## Chlamydomonas reinhardtii Uncharacterized protein (CHLRE_06g304350v5)

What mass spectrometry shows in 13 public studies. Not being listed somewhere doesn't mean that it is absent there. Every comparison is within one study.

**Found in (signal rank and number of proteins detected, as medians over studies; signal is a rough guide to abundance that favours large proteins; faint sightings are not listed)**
  cultured cells [#550 of 2600 (11 studies, middle half 380 to 690)]

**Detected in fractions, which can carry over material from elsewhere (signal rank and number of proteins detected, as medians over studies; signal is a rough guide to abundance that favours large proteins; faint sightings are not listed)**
  cultured cells, thylakoid membranes [#170 of 1300 (1 study)]
  cultured cells, thylakoids [#500 of 2200 (1 study)]

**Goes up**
  very low CO2 (24 h) vs high CO2, in CP12 deletion mutant — Chlamydomonas reinhardtii CC-4349 cells grown photoautotrophically — 1.6× (n=6)